## Drosophila melanogaster Dak1 UMP-CMP kinase

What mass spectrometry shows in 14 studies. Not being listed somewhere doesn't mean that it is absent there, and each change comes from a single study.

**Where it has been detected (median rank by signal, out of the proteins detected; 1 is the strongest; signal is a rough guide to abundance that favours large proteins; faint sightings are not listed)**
• S2R+ cells | no. 380 of 4200 (1 study)
• head | no. 490 of 4600 (2 studies, 370 to 620)
• midgut | no. 440 of 1400 (3 studies, 340 to 730)
• embryo | no. 570 of 1600 (1 study)
• S2 cells (Drosophila melanogaster with Cricket paralysis virus) | no. 530 of 1400 (1 study)
• whole body | no. 820 of 3100 (1 study)
• S2 cells | no. 560 of 1400 (1 study)
• testis | no. 1500 of 5700 (1 study)
• male accessory gland | no. 820 of 1500 (1 study)

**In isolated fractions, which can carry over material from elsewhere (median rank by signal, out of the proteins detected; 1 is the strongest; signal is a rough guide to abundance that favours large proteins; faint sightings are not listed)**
• L2-4 cells, cytoplasm | no. 370 of 3300 (1 study)
• L2-4 cells, membranes | no. 540 of 3900 (1 study)
• Kc167 cells, nucleus | no. 650 of 3600 (1 study)
• L2-4 cells, soluble nuclear extract | no. 770 of 3800 (1 study)
• L2-4 cells, chromatin | no. 960 of 3400 (1 study)

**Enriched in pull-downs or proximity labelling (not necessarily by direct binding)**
• formaldehyde crosslinked vs non-crosslinked — oligo-dT polyA+ RNA pull-downs from Drosophila S2 cells — quantified only in FA (n=3)